## TG 18:3_18:2_18:2

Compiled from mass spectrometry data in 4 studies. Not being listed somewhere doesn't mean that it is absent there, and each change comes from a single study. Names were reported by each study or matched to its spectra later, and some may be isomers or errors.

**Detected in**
  skeletal muscle (Danio rerio): 1 study
  bone (Homo sapiens): 1 study
  liver (Mus musculus): 1 study
  lung (Mus musculus): 1 study
  lung (Mus musculus with Mycobacterium tuberculosis): 1 study

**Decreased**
  lung of adult female BALB/c mice | 12 weeks after Mycobacterium tuberculosis infection vs uninfected | 2.1× (n=5)